Stim1 – Stromal interaction molecule 1 in Mus musculus (entries 1 to 201 of 403)

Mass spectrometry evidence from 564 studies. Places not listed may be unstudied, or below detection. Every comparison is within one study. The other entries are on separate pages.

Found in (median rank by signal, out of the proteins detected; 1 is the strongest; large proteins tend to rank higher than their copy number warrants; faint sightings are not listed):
mast cells; no. 330 of 6600 (1 study)
diaphragm; no. 360 of 6100 (1 study)
distal colon; no. 460 of 6000 (1 study)
colon epithelium (Mus musculus with Citrobacter rodentium); no. 560 of 6300 (1 study)
colon epithelial cells; no. 480 of 4700 (5 studies, 330 to 2800)
proximal colon; no. 710 of 5900 (1 study)
nucleus pulposus; no. 620 of 4300 (1 study)
peritoneal mast cells; no. 670 of 4700 (1 study)
testis; no. 740 of 5500 (8 studies, middle half 620 to 1000)
triceps brachii muscle; no. 450 of 2000 (1 study)
quadriceps muscle; no. 570 of 3100 (3 studies, 430 to 770)
cardiac endothelial cells; no. 480 of 2100 (1 study)
extensor digitorum longus muscle; no. 620 of 3400 (2 studies, 600 to 640)
Purkinje cells; no. 570 of 2600 (1 study)
muscle; no. 660 of 3500 (3 studies, 420 to 780)
soleus muscle; no. 730 of 4200 (7 studies, 420 to 1200)
skeletal muscle fibers; no. 430 of 1500 (3 studies, 320 to 440)
alveolar type 2 cells; no. 700 of 3700 (1 study)
skeletal muscle; no. 690 of 3500 (14 studies, middle half 620 to 800)
muscle-tendon junction; no. 700 of 3400 (1 study)
femur; no. 950 of 6200 (1 study)
lung neutrophils; no. 830 of 4200 (1 study)
forearm bone; no. 1000 of 6400 (1 study)
pancreatic islets; no. 1200 of 7200 (4 studies, 950 to 1600)
gastrocnemius muscle; no. 760 of 3100 (6 studies, 400 to 1200)
pelvis; no. 1100 of 6100 (1 study)
colon enterocytes; no. 550 of 1500 (1 study)
pericytes; no. 1000 of 5000 (1 study)
intestinal smooth muscle; no. 450 of 960 (1 study)
tibialis anterior muscle; no. 650 of 2000 (3 studies, 380 to 1200)
lacrimal gland; no. 560 of 1500 (1 study)
intestinal epithelial cells; no. 1300 of 7300 (1 study)
naive CD8+ T cells; no. 1000 of 4700 (2 studies, 720 to 1400)
stomach; no. 1400 of 7700 (3 studies, 860 to 2100)
activated CD4+ T cells; no. 1100 of 4600 (2 studies, 900 to 1200)
MH22a cells; no. 1200 of 6300 (1 study)
NCU10K cells; no. 940 of 3600 (1 study)
skin; no. 800 of 2600 (3 studies, 750 to 1800)
Hoxb8-derived neutrophils; no. 1000 of 3900 (1 study)
subcutaneous adipose tissue; no. 1500 of 8700 (1 study)
natural killer cells; no. 1100 of 4600 (1 study)
forebrain; no. 1400 of 7600 (1 study)
T cells; no. 1300 of 6100 (3 studies, 1000 to 2000)
paw skin; no. 1400 of 6900 (2 studies)
CD4+ T cells; no. 1300 of 6100 (9 studies, middle half 930 to 2100)
bone marrow neutrophils; no. 1100 of 4000 (3 studies, 520 to 1500)
aortic root; no. 830 of 2400 (1 study)
brain endothelial cells; no. 1200 of 4900 (4 studies, 780 to 1400)
ileum; no. 1100 of 3800 (2 studies, 1000 to 1100)
flexor digitorum brevis muscle; no. 700 of 1700 (1 study)
spleen; no. 1400 of 6300 (12 studies, middle half 1000 to 1800)
rectus femoris muscle; no. 900 of 2700 (1 study)
mesangial cells; no. 1000 of 3500 (1 study)
colon (Mus musculus with Citrobacter rodentium); no. 1200 of 4700 (1 study)
frontal cortex; no. 1300 of 5400 (2 studies, 520 to 2100)
naive CD4+ T cells; no. 1000 of 3500 (4 studies, 750 to 1200)
thoracic aorta; no. 1600 of 7900 (1 study)
brown adipose tissue; no. 1200 of 4600 (9 studies, middle half 930 to 1400)
thymus; no. 1600 of 7800 (3 studies, 830 to 2100)
astrocytes; no. 1500 of 6800 (2 studies, 650 to 2300)
hepatocytes; no. 1500 of 6600 (3 studies, 1300 to 2200)
tendon; no. 1100 of 3600 (1 study)
pancreas; no. 1600 of 7000 (3 studies, 620 to 1800)
lineage-negative bone marrow cells; no. 1200 of 4000 (1 study)
cancer-associated fibroblasts; no. 1400 of 5500 (1 study)
dentate gyrus; no. 1300 of 4700 (1 study)
intestine; no. 1700 of 7600 (3 studies, 1600 to 2200)
liver-recruited macrophages; no. 1300 of 4600 (1 study)
cecal submucosal edema; no. 880 of 2100 (1 study)
skin fibroblasts; no. 1400 of 5400 (1 study)
hepatoma cells; no. 1800 of 8600 (1 study)
lung fibroblasts; no. 1600 of 7100 (1 study)
calvaria; no. 1300 of 4600 (1 study)
lymph node T cells; no. 1700 of 7000 (1 study)
cerebellum; no. 1500 of 5500 (9 studies, middle half 1400 to 1900)
epididymal white adipose tissue; no. 1500 of 5500 (4 studies, 950 to 1800)
submandibular gland; no. 1200 of 3900 (1 study)
liver endothelial cells; no. 1300 of 4100 (1 study)
primary neurons; no. 1900 of 9200 (1 study)
adipose tissue; no. 1700 of 6500 (1 study)
leukemia stem cells; no. 1600 of 6100 (2 studies, 1300 to 2000)
colon absorptive progenitor cells; no. 840 of 1600 (1 study)
muscle stem cells; no. 1600 of 5900 (2 studies, 1200 to 2000)
cecum; no. 1400 of 4200 (1 study)
spinal cord macrophages; no. 1900 of 8400 (1 study)
gonadal adipose tissue; no. 1700 of 6400 (1 study)
round spermatids; no. 1700 of 6100 (2 studies, 1400 to 1900)
CD8+ T cells; no. 1700 of 6600 (13 studies, middle half 1500 to 2000)
intestinal crypts; no. 1300 of 3800 (2 studies, 940 to 1700)
peritoneal exudate cells; no. 1500 of 4700 (1 study)
glomerular endothelial cells; no. 1400 of 4000 (1 study)
MIN6 cells; no. 1600 of 5600 (2 studies, 1500 to 1800)
forebrain excitatory neurons; no. 1500 of 4700 (1 study)
glomeruli; no. 2200 of 9700 (1 study)
aortic arch; no. 920 of 1700 (1 study)
B16-F10 cells; no. 1900 of 7400 (1 study)
large intestine; no. 1900 of 7300 (1 study)
trachea; no. 760 of 1100 (1 study)
cerebral microvessels; no. 1100 of 2300 (1 study)
spleen B cells; no. 1700 of 5900 (2 studies, 1600 to 1900)
circle of Willis; no. 1400 of 4000 (1 study)
dorsal root ganglion; no. 2000 of 7900 (3 studies, 1900 to 2100)
blood myeloid cells; no. 1800 of 6000 (1 study)
colon; no. 1300 of 3300 (12 studies, middle half 1200 to 1500)
bone marrow; no. 1800 of 6200 (3 studies, 1500 to 2000)
synovial fluid cells; no. 1300 of 3100 (1 study)
liver sinusoidal endothelial cells; no. 1900 of 6500 (1 study)
sperm; no. 1500 of 4200 (3 studies, 1400 to 1900)
bone marrow inflammatory monocytes; no. 1900 of 6700 (1 study)
macrophages; no. 1700 of 5500 (2 studies, 1600 to 1900)
Hoxb8-derived macrophages; no. 1700 of 5100 (2 studies, 1500 to 1900)
striatum; no. 1800 of 5700 (7 studies, 1500 to 2700)
colonic mucus; no. 930 of 1500 (1 study)
Th17 cells; no. 1900 of 6000 (1 study)
B16 cells; no. 1800 of 5600 (1 study)
subcutaneous white adipose tissue; no. 1900 of 6100 (3 studies, 1400 to 2000)
lung; no. 1800 of 5400 (20 studies, middle half 1300 to 2100)
cortical astrocytes; no. 2000 of 6500 (1 study)
cultured microglia; no. 2100 of 7000 (1 study)
forepaw; no. 1500 of 3500 (1 study)
γδT17 cells; no. 2000 of 6100 (1 study)
lymph node fibroblastic reticular cells; no. 1300 of 2800 (1 study)
Neuro-2a cells; no. 2200 of 7200 (2 studies, 1900 to 2400)
nucleus accumbens; no. 1900 of 5400 (1 study)
preosteoclasts; no. 1900 of 5600 (1 study)
bone marrow-derived macrophages; no. 2000 of 6100 (9 studies, middle half 1700 to 2600)
prostate; no. 1400 of 3100 (2 studies, 1400 to 1500)
visceral adipose tissue; no. 2100 of 6300 (2 studies, 1800 to 2300)
gonadal white adipocytes; no. 2300 of 7600 (1 study)
sublingual gland; no. 1600 of 3900 (1 study)
blood progenitor cells; no. 2400 of 8300 (1 study)
spermatocytes; no. 2200 of 7000 (1 study)
gastric epithelial cells; no. 1800 of 4400 (1 study)
Hepa 1-6 cells; no. 2100 of 6100 (2 studies, 1300 to 2900)
podocytes; no. 2000 of 5500 (2 studies, 1100 to 2800)
pancreatic cancer cells; no. 2300 of 7100 (1 study)
liver; no. 1900 of 5200 (72 studies, middle half 1700 to 2200)
blood basophils; no. 1600 of 3700 (1 study)
ML-1 cells; no. 2300 of 7000 (1 study)
cytotoxic T cells; no. 2200 of 6600 (5 studies, 1300 to 2300)
brain; no. 2100 of 5600 (37 studies, middle half 1700 to 2300)
LM3 cells; no. 2100 of 5800 (1 study)
aorta; no. 1900 of 4400 (3 studies, 1400 to 2600)
hippocampal neurons; no. 2400 of 7300 (2 studies, 2100 to 2700)
superior mesenteric artery; no. 1400 of 2400 (1 study)
marginal zone B cells; no. 2000 of 4900 (1 study)
splenic red pulp macrophages; no. 2300 of 6400 (1 study)
splenic marginal zone B cells; no. 2000 of 4900 (1 study)
Th2 cells; no. 2400 of 7200 (2 studies, 1200 to 3600)
activated B cells; no. 2500 of 7800 (2 studies, 2400 to 2700)
intestinal organoids; no. 2100 of 5300 (2 studies, 1900 to 2300)
kidney glomerulus; no. 2700 of 8800 (1 study)
kidney abscess (Mus musculus with Staphylococcus aureus); no. 1300 of 2100 (1 study)
B cells; no. 2000 of 4700 (2 studies, 1600 to 2500)
C2C12 cells; no. 2500 of 7200 (1 study)
NSC-34 cells; no. 2300 of 6300 (1 study)
peritoneal macrophages; no. 2400 of 6800 (1 study)
bone marrow pro/pre-B cells; no. 1900 of 4200 (1 study)
back skin; no. 1800 of 3600 (1 study)
spermatogonia; no. 2500 of 7300 (1 study)
thalamus; no. 2800 of 8800 (1 study)
hypothalamus; no. 2400 of 6300 (5 studies, 1900 to 3000)
bEnd.3 cells; no. 2200 of 5300 (2 studies)
tenocytes; no. 2400 of 6200 (1 study)
Paneth cells (Mus musculus with Salmonella enterica); no. 2100 of 4600 (1 study)
heart left ventricle; no. 2200 of 5100 (2 studies)
primary hepatocytes; no. 2200 of 4900 (2 studies, 1900 to 2400)
fetal liver HSPCs; no. 1900 of 3800 (1 study)
T-cell blasts; no. 2000 of 4100 (1 study)
microglia; no. 2400 of 6000 (9 studies, middle half 2200 to 2500)
cerebral cortex; no. 2300 of 5600 (12 studies, middle half 2100 to 2900)
activated splenocytes; no. 2200 of 5000 (1 study)
small intestine epithelium; no. 2000 of 4200 (2 studies, 1900 to 2200)
hippocampus; no. 2200 of 5000 (27 studies, middle half 2100 to 2600)
jejunum; no. 2300 of 5400 (3 studies, 2200 to 2600)
lung adenocarcinoma cells; no. 2400 of 5500 (1 study)
sciatic nerve; no. 2700 of 6700 (4 studies, 1900 to 3400)
AML cells; no. 2400 of 5600 (1 study)
fibroblasts; no. 2600 of 6400 (2 studies, 2200 to 3000)
small intestine; no. 2600 of 6000 (2 studies, 2400 to 2700)
bone marrow monocytes; no. 2100 of 4100 (1 study)
Paneth cells; no. 2300 of 4600 (1 study)
cardiomyocytes; no. 2500 of 5500 (1 study)
E0771 cells; no. 2600 of 6000 (1 study)
embryonic fibroblasts; no. 2800 of 6600 (16 studies, middle half 2400 to 3200)
Ba/F3 cells; no. 2500 of 5300 (2 studies)
ventral tegmental area; no. 2000 of 3200 (1 study)
hematopoietic progenitor cells; no. 2900 of 6600 (1 study)
spinal cord; no. 2100 of 3500 (3 studies, 1700 to 3600)
right atrium; no. 2600 of 5500 (2 studies, 2400 to 2900)
MEF cells; no. 2600 of 5100 (1 study)
corpus callosum; no. 2600 of 5100 (2 studies, 2000 to 3100)
osteoclasts; no. 2100 of 3500 (1 study)
GT1-7 cells; no. 2200 of 3700 (1 study)
alveolar macrophages; no. 2300 of 4000 (1 study)
lung tumor; no. 2600 of 5000 (2 studies, 2200 to 3000)
Hoxb8 progenitor cells; no. 2500 of 4800 (1 study)
prefrontal cortex; no. 2700 of 5600 (4 studies, 2400 to 3000)
preMegE bone marrow progenitors; no. 2400 of 4200 (1 study)
AML12 cells; no. 2300 of 4100 (3 studies, 1700 to 2400)
retina; no. 2500 of 4600 (8 studies, middle half 2000 to 2800)